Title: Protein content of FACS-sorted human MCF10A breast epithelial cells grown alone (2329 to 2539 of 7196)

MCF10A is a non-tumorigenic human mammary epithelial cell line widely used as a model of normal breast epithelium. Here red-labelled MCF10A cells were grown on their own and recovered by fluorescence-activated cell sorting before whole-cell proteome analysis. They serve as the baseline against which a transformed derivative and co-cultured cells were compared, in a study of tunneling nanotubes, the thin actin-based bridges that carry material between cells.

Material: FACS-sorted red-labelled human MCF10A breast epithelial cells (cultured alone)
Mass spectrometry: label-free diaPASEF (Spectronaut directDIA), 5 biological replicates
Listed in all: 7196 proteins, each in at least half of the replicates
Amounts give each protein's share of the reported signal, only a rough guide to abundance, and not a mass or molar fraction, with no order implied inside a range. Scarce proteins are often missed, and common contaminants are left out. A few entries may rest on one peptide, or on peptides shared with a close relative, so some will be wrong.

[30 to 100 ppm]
AAGAB Alpha- and gamma-adaptin-binding protein p34
AAMP Angio-associated migratory cell protein
ACTA1 Actin, alpha skeletal muscle
ACTL6B Actin-like protein 6B
ADD3 Gamma-adducin
ADNP Activity-dependent neuroprotector homeobox protein
AGK Acylglycerol kinase, mitochondrial
AGL Glycogen debranching enzyme
AP3M2 AP-3 complex subunit mu-2
ARFGEF1 Brefeldin A-inhibited guanine nucleotide-exchange protein 1
ARMC6 Armadillo repeat-containing protein 6
ASCC2 Activating signal cointegrator 1 complex subunit 2
BAG5 BAG family molecular chaperone regulator 5
BPNT2 Golgi-resident adenosine 3',5'-bisphosphate 3'-phosphatase
C1D Nuclear nucleic acid-binding protein C1D
CCDC6 Coiled-coil domain-containing protein 6
CD63 CD63 antigen
CD70 CD70 antigen
CDC16 Cell division cycle protein 16 homolog
CDC23 Cell division cycle protein 23 homolog
CDIPT CDP-diacylglycerol--inositol 3-phosphatidyltransferase
CDK2 Cyclin-dependent kinase 2
CDK7 Cyclin-dependent kinase 7
CEPT1 Choline/ethanolaminephosphotransferase 1
CHMP2B Charged multivesicular body protein 2b
CLPTM1 Putative lipid scramblase CLPTM1
CMAHP Inactive cytidine monophosphate-N-acetylneuraminic acid hydroxylase
COMMD4 COMM domain-containing protein 4
COQ5 2-methoxy-6-polyprenyl-1,4-benzoquinol methylase, mitochondrial
CPOX Oxygen-dependent coproporphyrinogen-III oxidase, mitochondrial
CRTAP Cartilage-associated protein
CUTC Copper homeostasis protein cutC homolog
CUX1 Homeobox protein cut-like 1
DCAF13 DDB1- and CUL4-associated factor 13
DCTN3 Dynactin subunit 3
DCTN4 Dynactin subunit 4
DDX41 Probable ATP-dependent RNA helicase DDX41
DHODH Dihydroorotate dehydrogenase (quinone), mitochondrial
DIP2B Disco-interacting protein 2 homolog B
DNAAF10 Dynein axonemal assembly factor 10
DNTTIP2 Deoxynucleotidyltransferase terminal-interacting protein 2
DOCK7 Dedicator of cytokinesis protein 7
DPP7 Dipeptidyl peptidase 2
DST Dystonin
EFL1 Elongation factor-like GTPase 1
EFNB1 Ephrin-B1
EIF2B3 Translation initiation factor eIF2B subunit gamma
ELP2 Elongator complex protein 2
EML4 Echinoderm microtubule-associated protein-like 4
EXOSC5 Exosome complex component RRP46
EXOSC7 Exosome complex component RRP42
FAS Tumor necrosis factor receptor superfamily member 6
FASTKD2 FAST kinase domain-containing protein 2, mitochondrial
FAT2 Protocadherin Fat 2
FBXO22 F-box only protein 22
FKBP15 FK506-binding protein 15
FN3KRP Ketosamine-3-kinase
FNTA Protein farnesyltransferase/geranylgeranyltransferase type-1 subunit alpha
FSAF1 40S small subunit processome assembly factor 1
FXN Frataxin, mitochondrial
G3BP2 Ras GTPase-activating protein-binding protein 2
GALNT3 Polypeptide N-acetylgalactosaminyltransferase 3
GEMIN4 Gem-associated protein 4
GET4 Golgi to ER traffic protein 4 homolog
GLA Alpha-galactosidase A
GMFB Glia maturation factor beta
GMPPA Mannose-1-phosphate guanylyltransferase regulatory subunit alpha
GNPNAT1 Glucosamine 6-phosphate N-acetyltransferase
GPX8 Probable glutathione peroxidase 8
GSDME Gasdermin-E
GTF2F2 General transcription factor IIF subunit 2
GUK1 Guanylate kinase
HBS1L HBS1-like protein
HEBP1 Heme-binding protein 1
HNRNPA0 Heterogeneous nuclear ribonucleoprotein A0
HSD17B7 3-keto-steroid reductase/17-beta-hydroxysteroid dehydrogenase 7
HTATSF1 17S U2 SnRNP complex component HTATSF1
IDH2 Isocitrate dehydrogenase [NADP], mitochondrial
ILKAP Integrin-linked kinase-associated serine/threonine phosphatase 2C
ITGAV Integrin alpha-V
ITPK1 Inositol-tetrakisphosphate 1-kinase
JUND Transcription factor JunD
KDM1A Lysine-specific histone demethylase 1A
KRTCAP2 Dolichyl-diphosphooligosaccharide--protein glycosyltransferase subunit KCP2
LAMB3 Laminin subunit beta-3
LARP4 La-related protein 4
LAS1L Ribosomal biogenesis protein LAS1L
LDLR Low-density lipoprotein receptor
LEO1 RNA polymerase-associated protein LEO1
LIG3 DNA ligase 3
LNPK Endoplasmic reticulum junction formation protein lunapark
LPCAT1 Lysophosphatidylcholine acyltransferase 1
LPCAT3 Lysophospholipid acyltransferase 5
LRWD1 Leucine-rich repeat and WD repeat-containing protein 1
LSM3 U6 snRNA-associated Sm-like protein LSm3
MAGT1 Dolichyl-diphosphooligosaccharide--protein glycosyltransferase subunit MAGT1
MAPK14 Mitogen-activated protein kinase 14
MAPK3 Mitogen-activated protein kinase 3
MAPKAPK2 MAP kinase-activated protein kinase 2
MAVS Mitochondrial antiviral-signaling protein
MBLAC2 Acyl-coenzyme A thioesterase MBLAC2
MMGT1 ER membrane protein complex subunit 5
MPHOSPH10 U3 small nucleolar ribonucleoprotein protein MPP10
MROH8 Protein MROH8
MRPL10 Large ribosomal subunit protein uL10m
MRPL33 Large ribosomal subunit protein bL33m
MRPL40 Large ribosomal subunit protein mL40
MRPS28 Small ribosomal subunit protein bS1m
MRPS9 Small ribosomal subunit protein uS9m
MSTO1 Protein misato homolog 1
MYO18A Unconventional myosin-XVIIIa
NCAPH Condensin complex subunit 2
NEMF Ribosome quality control complex subunit NEMF
NIPBL Nipped-B-like protein
NME2P1 Putative nucleoside diphosphate kinase
NPM3 Nucleoplasmin-3
NPTN Neuroplastin
NUP35 Nucleoporin NUP35
NUP58 Nucleoporin p58/p45
OGT UDP-N-acetylglucosamine--peptide N-acetylglucosaminyltransferase 110 kDa subunit
ORC2 Origin recognition complex subunit 2
OSTC Oligosaccharyltransferase complex subunit OSTC
PALLD Palladin
PALS2 Protein PALS2
PARP12 Protein mono-ADP-ribosyltransferase PARP12
PATL1 Protein PAT1 homolog 1
PFDN1 Prefoldin subunit 1
PHAX Phosphorylated adapter RNA export protein
PKN2 Serine/threonine-protein kinase N2
PLXNB2 Plexin-B2
PNPLA6 Patatin-like phospholipase domain-containing protein 6
PNPO Pyridoxine-5'-phosphate oxidase
POLDIP3 Polymerase delta-interacting protein 3
POLE3 DNA polymerase epsilon subunit 3
POLR1A DNA-directed RNA polymerase I subunit RPA1
POLR1G DNA-directed RNA polymerase I subunit RPA34
POLR2A DNA-directed RNA polymerase II subunit RPB1
POLR3B DNA-directed RNA polymerase III subunit RPC2
PPIG Peptidyl-prolyl cis-trans isomerase G
PPP6R3 Serine/threonine-protein phosphatase 6 regulatory subunit 3
PRKAA1 5'-AMP-activated protein kinase catalytic subunit alpha-1
PRKACA cAMP-dependent protein kinase catalytic subunit alpha
PRKAG2 5'-AMP-activated protein kinase subunit gamma-2
PRKAR1A cAMP-dependent protein kinase type I-alpha regulatory subunit
PRMT3 Protein arginine N-methyltransferase 3
PRP4K Serine/threonine-protein kinase PRP4 homolog
PRPF38B Pre-mRNA-splicing factor 38B
PTK2B Protein-tyrosine kinase 2-beta
PTPN23 Tyrosine-protein phosphatase non-receptor type 23
PUM1 Pumilio homolog 1
PUS7 Pseudouridylate synthase 7 homolog
PYM1 Partner of Y14 and mago
RABGGTB Geranylgeranyl transferase type-2 subunit beta
RBBP5 Retinoblastoma-binding protein 5
RFC5 Replication factor C subunit 5
RHOT2 Mitochondrial Rho GTPase 2
RPAP3 RNA polymerase II-associated protein 3
RPE Ribulose-phosphate 3-epimerase
RRAGA Ras-related GTP-binding protein A
S100A10 Protein S100-A10
SCAMP1 Secretory carrier-associated membrane protein 1
SDCBP2 Syntenin-2
SDHC Succinate dehydrogenase cytochrome b560 subunit, mitochondrial
SEC24B Protein transport protein Sec24B
SF3B4 Splicing factor 3B subunit 4
SF3B6 Splicing factor 3B subunit 6
SH3KBP1 SH3 domain-containing kinase-binding protein 1
SHMT1 Serine hydroxymethyltransferase, cytosolic
SLC25A15 Mitochondrial ornithine transporter 1
SLTM SAFB-like transcription modulator
SMARCE1 SWI/SNF-related matrix-associated actin-dependent regulator of chromatin subfamily E member 1
SOWAHC Ankyrin repeat domain-containing protein SOWAHC
SPAG7 Sperm-associated antigen 7
SPRYD4 SPRY domain-containing protein 4
SRPK1 SRSF protein kinase 1
SRRM1 Serine/arginine repetitive matrix protein 1
SURF6 Surfeit locus protein 6
TBC1D5 TBC1 domain family member 5
TCAF2 TRPM8 channel-associated factor 2
TFB2M Dimethyladenosine transferase 2, mitochondrial
THOC6 THO complex subunit 6
TKFC Triokinase/FMN cyclase
TMBIM1 Protein lifeguard 3
TMED2 Transmembrane emp24 domain-containing protein 2
TMEM38B Trimeric intracellular cation channel type B
TMX4 Thioredoxin-related transmembrane protein 4
TOMM34 Mitochondrial import receptor subunit TOM34
TRIP10 Cdc42-interacting protein 4
TRNT1 CCA tRNA nucleotidyltransferase 1, mitochondrial
TTC27 Tetratricopeptide repeat protein 27
UBE2O (E3-independent) E2 ubiquitin-conjugating enzyme
UBE3A Ubiquitin-protein ligase E3A
UBFD1 Ubiquitin domain-containing protein UBFD1
UBL5 Ubiquitin-like protein 5
UBR5 E3 ubiquitin-protein ligase UBR5
UCK2 Uridine-cytidine kinase 2
UFM1 Ubiquitin-fold modifier 1
USP15 Ubiquitin carboxyl-terminal hydrolase 15
USP39 Ubiquitin carboxyl-terminal hydrolase 39
VDR Vitamin D3 receptor
VMP1 Vacuole membrane protein 1
VPS26B Vacuolar protein sorting-associated protein 26B
VPS35L VPS35 endosomal protein-sorting factor-like
VPS4A Vacuolar protein sorting-associated protein 4A
WARS2 Tryptophan--tRNA ligase, mitochondrial
WASHC4 WASH complex subunit 4
WDR36 WD repeat-containing protein 36
WTAP Pre-mRNA-splicing regulator WTAP
YTHDF2 YTH domain-containing family protein 2
ZFP91 E3 ubiquitin-protein ligase ZFP91
ZNF326 DBIRD complex subunit ZNF326